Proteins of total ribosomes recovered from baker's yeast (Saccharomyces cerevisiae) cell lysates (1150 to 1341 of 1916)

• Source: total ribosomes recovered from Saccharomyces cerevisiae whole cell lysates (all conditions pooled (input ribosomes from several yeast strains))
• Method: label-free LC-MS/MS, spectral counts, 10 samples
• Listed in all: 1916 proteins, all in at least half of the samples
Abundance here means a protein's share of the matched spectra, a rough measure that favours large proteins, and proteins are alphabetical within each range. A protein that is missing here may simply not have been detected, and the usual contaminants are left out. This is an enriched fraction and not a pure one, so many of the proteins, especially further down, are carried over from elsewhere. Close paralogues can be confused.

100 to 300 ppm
gene	description	annotated_in
ADE57	Bifunctional purine biosynthetic protein ADE5,7	cytoplasm
APL4	AP-1 complex subunit gamma-1	cytoplasm and Golgi
APT1	Adenine phosphoribosyltransferase 1	cytoplasm and nucleus
BAP2	Leu/Val/Ile amino-acid permease	cell membrane
BET3	Trafficking protein particle complex subunit BET3	Golgi and endoplasmic reticulum
CBP2	Cytochrome B pre-mRNA-processing protein 2	mitochondrion
CBP3	Protein CBP3, mitochondrial	mitochondrion
CSC1	Calcium permeable stress-gated cation channel 1	membrane
EBS1	Nonsense-mediated mRNA decay factor EBS1	nucleus and chromosome
EMC1	ER membrane protein complex subunit 1	endoplasmic reticulum
ENO1	Enolase 1	cytoplasm
ERG24	Delta(14)-sterol reductase ERG24	membrane
ERG7	Lanosterol synthase ERG7	lipid droplet and endoplasmic reticulum
ERV41	ER-derived vesicles protein ERV41	endoplasmic reticulum and Golgi
FCY2	Purine-cytosine permease FCY2	membrane
FMP10	Uncharacterized mitochondrial membrane protein FMP10	mitochondrion
GAS5	1,3-beta-glucanosyltransferase GAS5	secreted and cell wall
GCD14	tRNA (adenine(58)-N(1))-methyltransferase catalytic subunit TRM61	nucleus
GEM1	Mitochondrial Rho GTPase 1	mitochondrion
GPN3	GPN-loop GTPase 3	
GYP5	GTPase-activating protein GYP5	cytoplasm and bud
HHO1	Histone H1	nucleus and chromosome
HUL5	E3 ubiquitin-protein ligase HUL5	cytoplasm and cytosol
ICE2	Protein ICE2	endoplasmic reticulum
IRR1	Cohesin subunit SCC3	nucleus and chromosome
ITR1	Myo-inositol transporter 1	cell membrane
KGD1	2-oxoglutarate dehydrogenase, mitochondrial	mitochondrion
LSC1	Succinate--CoA ligase [ADP-forming] subunit alpha, mitochondrial	mitochondrion
LYP1	Lysine-specific permease	membrane
MRH4	ATP-dependent RNA helicase MRH4, mitochondrial	mitochondrion
MRPL33	Large ribosomal subunit protein uL30m	mitochondrion
NBP35	Cytosolic Fe-S cluster assembly factor NBP35	cytoplasm and nucleus
NDC1	Nucleoporin NDC1	nucleus and nuclear pore complex
NDI1	Rotenone-insensitive NADH-ubiquinone oxidoreductase, mitochondrial	mitochondrion
NPC2	Phosphatidylglycerol/phosphatidylinositol transfer protein	vacuole
NST1	Stress response protein NST1	cytoplasm
NUP53	Nucleoporin NUP53	nucleus and nuclear pore complex
ORC3	Origin recognition complex subunit 3	nucleus
PBP2	PAB1-binding protein 2	nucleus
PCT1	Choline-phosphate cytidylyltransferase	membrane
PEP5	E3 ubiquitin-protein ligase PEP5	vacuole
POP5	Ribonuclease P/MRP protein subunit POP5	cytoplasm and nucleus
RER2	Dehydrodolichyl diphosphate synthase complex subunit RER2	endoplasmic reticulum
RFT1	Man(5)GlcNAc(2)-PP-dolichol translocation protein RFT1	endoplasmic reticulum
RHO1	GTP-binding protein RHO1	cell membrane and endosome membrane
RHO3	GTP-binding protein RHO3	cell membrane
RPL37B	Large ribosomal subunit protein eL37B	cytoplasm
RPO41	DNA-directed RNA polymerase, mitochondrial	mitochondrion
RSE1	Pre-mRNA-splicing factor RSE1	nucleus
RSM26	Small ribosomal subunit protein mS42	mitochondrion
RVS167	Reduced viability upon starvation protein 167	cytoplasm and cytoskeleton
SEA4	SEH-associated protein 4	cytoplasm and vacuole
SEC14	SEC14 cytosolic factor	Golgi and cytoplasm
SEN1	Helicase SEN1	nucleus
SLF1	Protein SLF1	
SMD1	Small nuclear ribonucleoprotein Sm D1	nucleus and cytoplasm
SPN1	Transcription factor SPN1	nucleus
SSP120	Protein SSP120	
SWI3	SWI/SNF complex subunit SWI3	nucleus
TAE1	Alpha N-terminal protein methyltransferase 1	cytoplasm
TPT1	tRNA 2'-phosphotransferase	
TY1A-OL	Transposon Ty1-OL Gag polyprotein	cytoplasm
TY1B-DR4	Transposon Ty1-DR4 Gag-Pol polyprotein	cytoplasm and nucleus
TY1B-MR1	Transposon Ty1-MR1 Gag-Pol polyprotein	cytoplasm and nucleus
UBA1	Ubiquitin-activating enzyme E1 1	cytoplasm and nucleus
WHI4	Protein WHI4	cytoplasm
YCP4	Flavoprotein-like protein YCP4	cytoplasm and membrane raft
YME1	Mitochondrial inner membrane i-AAA protease supercomplex subunit YME1	mitochondrion
YPL225W	Protein PBDC1 homolog	cytoplasm

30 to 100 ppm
gene_name	description	annotated_in
ALB1	Ribosome biogenesis protein ALB1	cytoplasm and nucleus
ALD5	Aldehyde dehydrogenase 5, mitochondrial	mitochondrion
ALT2	Inactive alanine aminotransferase	cytoplasm and nucleus
ARO4	Phospho-2-dehydro-3-deoxyheptonate aldolase, tyrosine-inhibited	
ATP17	ATP synthase subunit f, mitochondrial	mitochondrion
AVT7	Vacuolar amino acid transporter 7	vacuole
BIM1	Protein BIM1	cytoplasm and cytoskeleton
BMT6	25S rRNA (uridine(2843)-N(3))-methyltransferase	cytoplasm and nucleus
BNA4	Kynurenine 3-monooxygenase	mitochondrion
CAF4	CCR4-associated factor 4	mitochondrion
CAP1	F-actin-capping protein subunit alpha	cytoplasm and cytoskeleton
CBP6	Cytochrome B pre-mRNA-processing protein 6	mitochondrion
CDC53	Cell division control protein 53	cytoplasm and nucleus
CHS1	Chitin synthase 1	cell membrane
CHS2	Chitin synthase 2	membrane
CIA1	Cytosolic iron-sulfur protein assembly protein 1	cytoplasm and nucleus
CIR2	Probable electron transfer flavoprotein-ubiquinone oxidoreductase, mitochondrial	mitochondrion
CKB2	Casein kinase II subunit beta'	
COF1	Cofilin	cytoplasm and cytoskeleton
COQ6	Ubiquinone biosynthesis monooxygenase COQ6, mitochondrial	mitochondrion
COQ9	Ubiquinone biosynthesis protein COQ9, mitochondrial	mitochondrion
COX1	Cytochrome c oxidase subunit 1	mitochondrion
CWH43	Protein CWH43	cell membrane and endoplasmic reticulum
DDI1	DNA damage-inducible protein 1	cytoplasm and cell membrane
DIC1	Mitochondrial dicarboxylate transporter	mitochondrion
DPB11	DNA replication regulator DPB11	nucleus
DSL1	Protein transport protein DSL1	endoplasmic reticulum
ECM1	Shuttling pre-60S factor ECM1	nucleus and nucleolus
ECM33	Cell wall protein ECM33	cell membrane and secreted
ELP6	Elongator complex protein 6	cytoplasm and nucleus
ENV9	Probable oxidoreductase ENV9	lipid droplet and membrane
ERV29	ER-derived vesicles protein ERV29	endoplasmic reticulum
FCF2	rRNA-processing protein FCF2	nucleus and nucleolus
FET3	Iron transport multicopper oxidase FET3	cell membrane
FTR1	Plasma membrane iron permease	membrane
FUI1	Uridine permease	membrane
FUS3	Mitogen-activated protein kinase FUS3	nucleus and cytoplasm
GPI8	GPI-anchor transamidase	endoplasmic reticulum
GRX7	Monothiol glutaredoxin-7	
GYL1	Probable GTPase-activating protein GYL1	cytoplasm and bud
GYP8	GTPase-activating protein GYP8	
HDA1	Histone deacetylase HDA1	nucleus
HIP1	Histidine permease	membrane
HRR25	Casein kinase I homolog HRR25	cytoplasm and nucleus
HTZ1	Histone H2A.Z	nucleus and chromosome
HXT1	Low-affinity glucose transporter HXT1	membrane
IMD3	Inosine-5'-monophosphate dehydrogenase 3	cytoplasm
JIP5	WD repeat-containing protein JIP5	nucleus and nucleolus
KDX1	Serine/threonine-protein kinase KDX1	
KSS1	Mitogen-activated protein kinase KSS1	nucleus and cytoplasm
KTI12	Protein KTI12	cytoplasm and nucleus
LAC1	Ceramide synthase LAC1	endoplasmic reticulum
LAP3	Cysteine proteinase 1, mitochondrial	cytoplasm and mitochondrion
LSB3	LAS seventeen-binding protein 3	cytoplasm
LSO2	Protein LSO2	nucleus and cytoplasm
LSP1	Sphingolipid long chain base-responsive protein LSP1	cytoplasm and cell cortex
MAS1	Mitochondrial-processing peptidase subunit beta	mitochondrion
MBP1	Transcription factor MBP1	nucleus
MCY1	Putative mitochondrial cysteine synthase	mitochondrion
MDM38	Mitochondrial distribution and morphology protein 38	mitochondrion
MET13	Methylenetetrahydrofolate reductase 2	
MPD1	Protein disulfide-isomerase MPD1	endoplasmic reticulum
MRPL25	Large ribosomal subunit protein mL59	mitochondrion
MRPL38	Large ribosomal subunit protein uL14m	mitochondrion
MRPL51	Large ribosomal subunit protein mL43	mitochondrion
MRPS16	Small ribosomal subunit protein bS16m	mitochondrion
MRPS8	Small ribosomal subunit protein uS8m	mitochondrion
NBP2	NAP1-binding protein 2	cytoplasm
NHP6B	Non-histone chromosomal protein 6B	nucleus and chromosome
NUC1	Mitochondrial nuclease	mitochondrion
NUT1	Mediator of RNA polymerase II transcription subunit 5	nucleus
ORC4	Origin recognition complex subunit 4	nucleus
OST3	Dolichyl-diphosphooligosaccharide--protein glycosyltransferase subunit 3	endoplasmic reticulum
PAM17	Presequence translocated-associated motor subunit PAM17, mitochondrial	mitochondrion
PDR1	Transcription factor PDR1	nucleus
PEP4	Saccharopepsin	vacuole
PET127	Putative mitochondrial translation system component PET127	mitochondrion
PHO87	Inorganic phosphate transporter PHO87	membrane
PHO90	Low-affinity phosphate transporter PHO90	membrane
POM34	Nucleoporin POM34	nucleus and nuclear pore complex
PSP1	Protein PSP1	cytoplasm and mitochondrion
PSY2	Serine/threonine-protein phosphatase 4 regulatory subunit 3	nucleus
RAD3	General transcription and DNA repair factor IIH helicase subunit XPD/RAD3	nucleus
RCF1	Respiratory supercomplex factor 1, mitochondrial	mitochondrion
RGR1	Mediator of RNA polymerase II transcription subunit 14	nucleus
RNQ1	[PIN+] prion protein RNQ1	cytoplasm and nucleus
RSM25	Small ribosomal subunit protein mS23	mitochondrion
SAC6	Fimbrin	
SEC6	Exocyst complex component SEC6	cytoplasm
SGN1	RNA-binding protein SGN1	cytoplasm
SHO1	High osmolarity signaling protein SHO1	cell membrane and bud
SLT2	Mitogen-activated protein kinase SLT2/MPK1	
SMC1	Structural maintenance of chromosomes protein 1	nucleus and chromosome
SNU114	Pre-mRNA-splicing factor SNU114	nucleus
SOD1	Superoxide dismutase [Cu-Zn]	cytoplasm and mitochondrion
SPT7	SAGA complex subunit SPT7	nucleus
SRB2	Mediator of RNA polymerase II transcription subunit 20	nucleus
SRY1	L-threo-3-hydroxyaspartate ammonia-lyase	
STE20	Serine/threonine-protein kinase STE20	cytoplasm and nucleus
STE5	Protein STE5	cytoplasm
SUI3	Eukaryotic translation initiation factor 2 subunit beta	cytoplasm and cytosol
TAT1	Valine/tyrosine/tryptophan amino-acid permease 1	membrane
TEL2	Telomere length regulation protein TEL2	nucleus and chromosome
TOD6	Transcriptional regulatory protein TOD6	cytoplasm and nucleus
TOF1	Topoisomerase 1-associated factor 1	nucleus
TOR2	Serine/threonine-protein kinase TOR2	cell membrane and vacuole
TPS3	Trehalose synthase complex regulatory subunit TPS3	cytoplasm
TRS130	Trafficking protein particle complex II-specific subunit 130	Golgi
TUP1	General transcriptional corepressor TUP1	nucleus
TY1B-PR2	Transposon Ty1-PR2 Gag-Pol polyprotein	cytoplasm and nucleus
UBC6	Ubiquitin-conjugating enzyme E2 6	endoplasmic reticulum
UBR1	E3 ubiquitin-protein ligase UBR1	
UGO1	Mitochondrial fusion and transport protein UGO1	mitochondrion
VAC14	Vacuole morphology and inheritance protein 14	vacuole
VID27	Vacuolar import and degradation protein 27	cytoplasm
VOA1	V0 assembly protein 1	vacuole and endoplasmic reticulum
VPS30	Vacuolar protein sorting-associated protein 30	endosome membrane and vacuole
WRS1	Tryptophan--tRNA ligase, cytoplasmic	cytoplasm
YEH1	Sterol esterase 1	lipid droplet and membrane
YEL043W	Uncharacterized protein YEL043W	
YGL039W	Putative uncharacterized oxidoreductase YGL039W	
YGR122W	Uncharacterized protein YGR122W	
YPK1	Serine/threonine-protein kinase YPK1	cytoplasm and cell membrane